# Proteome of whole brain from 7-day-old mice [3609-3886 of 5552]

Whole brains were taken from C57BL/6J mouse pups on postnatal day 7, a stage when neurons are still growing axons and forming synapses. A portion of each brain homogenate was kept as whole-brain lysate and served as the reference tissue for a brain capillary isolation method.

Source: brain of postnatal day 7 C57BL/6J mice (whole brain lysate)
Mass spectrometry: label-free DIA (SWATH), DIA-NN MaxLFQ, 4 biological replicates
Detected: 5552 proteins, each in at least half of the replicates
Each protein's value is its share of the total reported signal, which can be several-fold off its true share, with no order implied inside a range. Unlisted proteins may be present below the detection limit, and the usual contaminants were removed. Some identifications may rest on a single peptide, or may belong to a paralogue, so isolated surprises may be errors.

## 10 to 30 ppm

| Gene name | Description |
| --- | --- |
| Abca1 | Phospholipid-transporting ATPase ABCA1 |
| Abcd2 | ATP-binding cassette sub-family D member 2 |
| Acap2 | Arf-GAP with coiled-coil, ANK repeat and PH domain-containing protein 2 |
| Acox3 | Peroxisomal acyl-coenzyme A oxidase 3 |
| Actl6a | Actin-like protein 6A |
| Agtpbp1 | Cytosolic carboxypeptidase 1 |
| Alg5 | Dolichyl-phosphate beta-glucosyltransferase |
| Alg8 | Dolichyl pyrophosphate Glc1Man9GlcNAc2 alpha-1,3-glucosyltransferase |
| Alg9 | Alpha-1,2-mannosyltransferase ALG9 |
| Anapc1 | Anaphase-promoting complex subunit 1 |
| Anapc2 | Anaphase-promoting complex subunit 2 |
| Anapc5 | Anaphase-promoting complex subunit 5 |
| Angel2 | Protein angel homolog 2 |
| Anks1b | Ankyrin repeat and sterile alpha motif domain-containing protein 1B |
| Ano10 | Anoctamin-10 |
| Ap3s2 | AP-3 complex subunit sigma-2 |
| Apbb1 | Amyloid beta precursor protein binding family B member 1 |
| Aqr | RNA helicase aquarius |
| Arhgap32 | Rho GTPase-activating protein 32 |
| Arid1a | AT-rich interactive domain-containing protein 1A |
| Arpc1b | Actin-related protein 2/3 complex subunit 1B |
| Asap2/Asap1 | Arf-GAP with SH3 domain, ANK repeat and PH domain-containing protein 2 |
| Atg7 | Ubiquitin-like modifier-activating enzyme ATG7 |
| Atl3 | Atlastin-3 |
| Atp11a/Atp11c | Phospholipid-transporting ATPase IH |
| Avl9 | Late secretory pathway protein AVL9 homolog |
| Babam2 | BRISC and BRCA1-A complex member 2 |
| Bcap29 | B-cell receptor-associated protein 29 |
| Bola1 | BolA-like protein 1 |
| Brinp1 | BMP/retinoic acid-inducible neural-specific protein 1 |
| Bsn | Protein bassoon |
| Ca4 | Carbonic anhydrase 4 |
| Cacng8 | Voltage-dependent calcium channel gamma-8 subunit |
| Cald1 | Caldesmon 1 |
| Caly | Neuron-specific vesicular protein calcyon |
| Cavin1 | Caveolae-associated protein 1 |
| Cbr3 | Carbonyl reductase [NADPH] 3 |
| Ccdc136 | Coiled-coil domain-containing protein 136 |
| Ccdc71 | Coiled-coil domain-containing protein 71 |
| Ccz1 | Vacuolar fusion protein CCZ1 homolog |
| Cd44 | CD44 antigen |
| Cdh10 | Cadherin-10 |
| Cdk11b | Cyclin-dependent kinase 11B |
| Cdk9 | Cyclin-dependent kinase 9 |
| Celsr3 | Cadherin EGF LAG seven-pass G-type receptor 3 |
| Cldnd1 | Claudin domain-containing protein 1 |
| Cmbl | Carboxymethylenebutenolidase homolog |
| Cnnm3 | Metal transporter CNNM3 |
| Cnot2 | CCR4-NOT transcription complex subunit 2 |
| Cnot9 | CCR4-NOT transcription complex subunit 9 |
| Cntnap1 | Contactin-associated protein 1 |
| Cntnap4 | Contactin-associated protein-like 4 |
| Coq9 | Ubiquinone biosynthesis protein COQ9, mitochondrial |
| Cstf2 | Cleavage stimulation factor subunit 2 |
| Cstpp1 | Centriolar satellite-associated tubulin polyglutamylase complex regulator 1 |
| Ctps2 | CTP synthase 2 |
| Cyb5r1 | NADH-cytochrome b5 reductase 1 |
| Dctn5 | Dynactin subunit 5 |
| Ddx41 | Probable ATP-dependent RNA helicase DDX41 |
| Ddx50 | ATP-dependent RNA helicase DDX50 |
| Dennd4a | DENN/MADD domain-containing 4A |
| Dlgap3 | Disks large-associated protein 3 |
| Dmac2l | ATP synthase subunit s, mitochondrial |
| Dpy19l1 | Protein C-mannosyl-transferase DPY19L1 |
| Dtx3 | Probable E3 ubiquitin-protein ligase DTX3 |
| Dynll1 | Dynein light chain 1, cytoplasmic |
| Eea1 | Early endosome antigen 1 |
| Eefsec | Selenocysteine-specific elongation factor |
| Ehd4 | EH domain-containing protein 4 |
| Elmod2 | ELMO domain-containing protein 2 |
| Entpd6 | Ectonucleoside triphosphate diphosphohydrolase 6 |
| Epha7 | Ephrin type-A receptor 7 |
| Ephb1 | Ephrin type-B receptor 1 |
| Eppk1/Plec | Epiplakin |
| Erlin1 | Erlin-1 |
| Fads3 | Fatty acid desaturase 3 |
| Fam169a | Soluble lamin-associated protein of 75 kDa |
| Fam234b | Protein FAM234B |
| Fam241b | Protein FAM241B |
| Fbn2 | Fibrillin-2 |
| Fdx2 | Ferredoxin-2, mitochondrial |
| Fhip2a | FHF complex subunit HOOK interacting protein 2A |
| Flnb/Flna/Flnc | Filamin-B |
| Fnta | Protein farnesyltransferase/geranylgeranyltransferase type-1 subunit alpha |
| Fxn | Frataxin, mitochondrial |
| Gan | Gigaxonin |
| Gba2 | Non-lysosomal glucosylceramidase |
| Ggh | Gamma-glutamyl hydrolase |
| Ggps1 | Geranylgeranyl pyrophosphate synthase |
| Gmpr | GMP reductase 1 |
| Gpam | Glycerol-3-phosphate acyltransferase 1, mitochondrial |
| Gpr107 | Protein GPR107 |
| Gramd1a | Protein Aster-A |
| Grik3 | Glutamate receptor ionotropic, kainate 3 |
| Grk6 | G protein-coupled receptor kinase 6 |
| Gtf2a1 | Transcription initiation factor IIA subunit 1 |
| Gtf2a2 | Transcription initiation factor IIA subunit 2 |
| Gtpbp4 | GTP-binding protein 4 |
| Hbs1l | HBS1-like protein |
| Hcn2 | Potassium/sodium hyperpolarization-activated cyclic nucleotide-gated channel 2 |
| Heatr1 | HEAT repeat-containing protein 1 |
| Hint3 | Adenosine 5'-monophosphoramidase HINT3 |
| Hs1bp3 | HCLS1-binding protein 3 |
| Hsd17b7 | 3-keto-steroid reductase/17-beta-hydroxysteroid dehydrogenase 7 |
| Igfbp7 | Insulin-like growth factor-binding protein 7 |
| Ighg2b | Immunoglobulin heavy constant gamma 2B |
| Ildr2 | Immunoglobulin-like domain-containing receptor 2 |
| Impact | Protein IMPACT |
| Inpp5f | Phosphatidylinositide phosphatase SAC2 |
| Iqgap1 | Ras GTPase-activating-like protein IQGAP1 |
| Itgb5 | Integrin beta-5 |
| Itgb8 | Integrin beta-8 |
| Itih5 | Inter-alpha-trypsin inhibitor heavy chain H5 |
| Iws1 | Protein IWS1 homolog |
| Jpt2 | Jupiter microtubule associated homolog 2 |
| Kbtbd3 | Kelch repeat and BTB domain-containing protein 3 |
| Kcnip4 | Kv channel-interacting protein 4 |
| Kct2 | Keratinocyte-associated transmembrane protein 2 |
| Kctd8 | BTB/POZ domain-containing protein KCTD8 |
| Ktn1 | Kinectin |
| L2hgdh | L-2-hydroxyglutarate dehydrogenase, mitochondrial |
| Ldah | Lipid droplet-associated hydrolase |
| Lias | Lipoyl synthase, mitochondrial |
| Lims1 | LIM and senescent cell antigen-like-containing domain protein 1 |
| Lrfn3 | Leucine-rich repeat and fibronectin type-III domain-containing protein 3 |
| Lrrc57 | Leucine-rich repeat-containing protein 57 |
| Lsm12 | Protein LSM12 |
| Mak16 | Protein MAK16 homolog |
| Man2b1 | Lysosomal alpha-mannosidase |
| Mapk9 | Mitogen-activated protein kinase 9 |
| Meak7 | MTOR-associated protein MEAK7 |
| Mfge8 | Lactadherin |
| Micu2 | Calcium uptake protein 2, mitochondrial |
| Mki67 | Proliferation marker protein Ki-67 |
| Mmd | Monocyte to macrophage differentiation factor |
| Mme | Neprilysin |
| Mocs1 | Molybdenum cofactor biosynthesis protein 1 |
| Mpi | Mannose-6-phosphate isomerase |
| Mpp1 | 55 kDa erythrocyte membrane protein |
| Mrgbp | MRG/MORF4L-binding protein |
| Mrpl23 | Large ribosomal subunit protein uL23m |
| Mrpl27 | Large ribosomal subunit protein bL27m |
| Mrps10 | Small ribosomal subunit protein uS10m |
| Mrps2 | Small ribosomal subunit protein uS2m |
| mt-Co3 | Cytochrome c oxidase subunit 3 |
| Mta1/Mta3/Mta2 | Metastasis-associated protein MTA1 |
| Mtfp1 | Mitochondrial fission process protein 1 |
| Mtpap | Poly(A) RNA polymerase, mitochondrial |
| Mycbp | c-Myc-binding protein |
| Myh8 | Myosin-8 |
| Myof | Myoferlin |
| Myorg | Myogenesis-regulating glycosidase |
| Naa20 | N-alpha-acetyltransferase 20 |
| Naa25 | N-alpha-acetyltransferase 25, NatB auxiliary subunit |
| Naglu | Alpha-N-acetylglucosaminidase |
| Nat10 | RNA cytidine acetyltransferase |
| Niban2 | Protein Niban 2 |
| Nifk | MKI67 FHA domain-interacting nucleolar phosphoprotein |
| Nova1 | RNA-binding protein Nova-1 |
| Nrbp1 | Nuclear receptor-binding protein |
| Nrp1 | Neuropilin-1 |
| Ntmt1 | N-terminal Xaa-Pro-Lys N-methyltransferase 1 |
| Nudt9 | ADP-ribose pyrophosphatase, mitochondrial |
| Numa1 | Nuclear mitotic apparatus protein 1 |
| Nup133 | Nuclear pore complex protein Nup133 |
| Ocrl | Inositol polyphosphate 5-phosphatase OCRL |
| Oxr1 | Oxidation resistance protein 1 |
| Pak5 | Serine/threonine-protein kinase PAK 5 |
| Pcdhac2 | Protocadherin alpha C2 |
| Pcna | Proliferating cell nuclear antigen |
| Pecr | Peroxisomal trans-2-enoyl-CoA reductase |
| Pex3 | Peroxisomal biogenesis factor 3 |
| Pgm2 | Phosphopentomutase |
| Pgs1 | CDP-diacylglycerol--glycerol-3-phosphate 3-phosphatidyltransferase, mitochondrial |
| Pla2g15 | Lysosomal phospholipase A and acyltransferase |
| Plxnb3 | Plexin-B3 |
| Pnpla6 | Patatin-like phospholipase domain-containing protein 6 |
| Pnpt1 | Polyribonucleotide nucleotidyltransferase 1, mitochondrial |
| Polr2d | DNA-directed RNA polymerase II subunit RPB4 |
| Pon3 | Serum paraoxonase/lactonase 3 |
| Ppfia4 | Liprin-alpha 4 |
| Ppih | Peptidyl-prolyl cis-trans isomerase H |
| Ppil1 | Peptidyl-prolyl cis-trans isomerase-like 1 |
| Ppox | Protoporphyrinogen oxidase |
| Ppp4r3a | Serine/threonine-protein phosphatase 4 regulatory subunit 3A |
| Prkaa2 | 5'-AMP-activated protein kinase catalytic subunit alpha-2 |
| Prkcd | Protein kinase C delta type |
| Ptp4a1 | Protein tyrosine phosphatase type IVA 1 |
| Ptprj | Receptor-type tyrosine-protein phosphatase eta |
| Ptrhd1 | Putative peptidyl-tRNA hydrolase PTRHD1 |
| Q8BN57 | Protein C3orf33 homolog |
| Rab27b | Ras-related protein Rab-27B |
| Rabggtb | Geranylgeranyl transferase type-2 subunit beta |
| Ralgapa1 | Ral GTPase-activating protein subunit alpha-1 |
| Rasgrf2 | Ras-specific guanine nucleotide-releasing factor 2 |
| Rasip1 | Ras-interacting protein 1 |
| Raver1 | Ribonucleoprotein PTB-binding 1 |
| Rc3h2/Rc3h1 | Roquin-2 |
| Rfc5 | Replication factor C subunit 5 |
| Ripor1 | Rho family-interacting cell polarization regulator 1 |
| S100a1 | Protein S100-A1 |
| Sart1 | U4/U6.U5 tri-snRNP-associated protein 1 |
| Scrib | Protein scribble homolog |
| Sdf2 | Stromal cell-derived factor 2 |
| Sdf2l1 | Stromal cell-derived factor 2-like protein 1 |
| Seh1l | Nucleoporin SEH1 |
| Sema4c | Semaphorin-4C |
| Sema4g | Semaphorin-4G |
| Sf3a2 | Splicing factor 3A subunit 2 |
| Sgtb | Small glutamine-rich tetratricopeptide repeat-containing protein beta |
| Shank2 | SH3 and multiple ankyrin repeat domains protein 2 |
| Slc16a7 | Monocarboxylate transporter 2 |
| Slc18a2 | Synaptic vesicular amine transporter |
| Slc25a13 | Electrogenic aspartate/glutamate antiporter SLC25A13, mitochondrial |
| Slc25a40 | Mitochondrial glutathione transporter SLC25A40 |
| Slc2a13 | Proton myo-inositol cotransporter |
| Slc38a7 | Sodium-coupled neutral amino acid transporter 7 |
| Slc49a4 | Solute carrier family 49 member 4 |
| Slc4a8 | Electroneutral sodium bicarbonate exchanger 1 |
| Slc6a7 | Sodium-dependent proline transporter |
| Slc7a2 | Cationic amino acid transporter 2 |
| Smarca2 | SWI/SNF-related matrix-associated actin-dependent regulator of chromatin subfamily A member 2 |
| Smchd1 | Structural maintenance of chromosomes flexible hinge domain-containing protein 1 |
| Smpd1 | Sphingomyelin phosphodiesterase |
| Smpdl3a | Cyclic GMP-AMP phosphodiesterase SMPDL3A |
| Snapin | SNARE-associated protein Snapin |
| Sorcs3 | VPS10 domain-containing receptor SorCS3 |
| Specc1l | Cytospin-A |
| Sphk2 | Sphingosine kinase 2 |
| Spns1 | Protein spinster homolog 1 |
| Spock1 | Testican-1 |
| Sppl2b | Signal peptide peptidase-like 2B |
| Sqstm1 | Sequestosome-1 |
| Srek1 | Splicing regulatory glutamine/lysine-rich protein 1 |
| Srpk1 | SRSF protein kinase 1 |
| Stambp | STAM-binding protein |
| Steap4 | Metalloreductase STEAP4 |
| Stx17 | Syntaxin-17 |
| Svop | Synaptic vesicle 2-related protein |
| Sypl1 | Synaptophysin-like protein 1 |
| Sys1 | Protein SYS1 homolog |
| Tab1 | TGF-beta-activated kinase 1 and MAP3K7-binding protein 1 |
| Tbc1d17 | TBC1 domain family member 17 |
| Tcp11l1 | T-complex protein 11-like protein 1 |
| Tenm1 | Teneurin-1 |
| Tfcp2 | Alpha-globin transcription factor CP2 |
| Tigar | Fructose-2,6-bisphosphatase TIGAR |
| Tm2d2 | TM2 domain-containing protein 2 |
| Tmem106b | Transmembrane protein 106B |
| Tmem147 | BOS complex subunit TMEM147 |
| Tmem165 | Putative divalent cation/proton antiporter TMEM165 |
| Tmem201 | Transmembrane protein 201 |
| Tmem205 | Transmembrane protein 205 |
| Tmem41a | Transmembrane protein 41A |
| Tmem50b | Transmembrane protein 50B |
| Tmem87a | Transmembrane protein 87A |
| Tnks1bp1 | 182 kDa tankyrase-1-binding protein |
| Tomm34 | Mitochondrial import receptor subunit TOM34 |
| Traf3 | TNF receptor-associated factor 3 |
| Trappc10 | Trafficking protein particle complex subunit 10 |
| Trappc12 | Trafficking protein particle complex subunit 12 |
| Trpv2 | Transient receptor potential cation channel subfamily V member 2 |
| Txndc15 | Thioredoxin domain-containing protein 15 |
| Urod | Uroporphyrinogen decarboxylase |
| Utrn | Utrophin |
| Vma12 | Vacuolar ATPase assembly protein VMA12 |
| Vma22 | Vacuolar ATPase assembly protein VMA22 |
| Vps9d1 | VPS9 domain-containing protein 1 |
| Wars2 | Tryptophan--tRNA ligase, mitochondrial |
| Wdr36 | WD repeat domain 36 |
| Wdr44 | WD repeat-containing protein 44 |
| Wiz | Protein Wiz |
| Ythdf2 | YTH domain-containing family protein 2 |
| Zc3h18 | Zinc finger CCCH domain-containing protein 18 |
| Zc3h7b | Zinc finger CCCH type-containing 7B |
| Zcchc8 | Zinc finger CCHC domain-containing protein 8 |
| Zer1 | Protein zer-1 homolog |
| Zmynd8 | Zinc finger, MYND-type-containing 8 |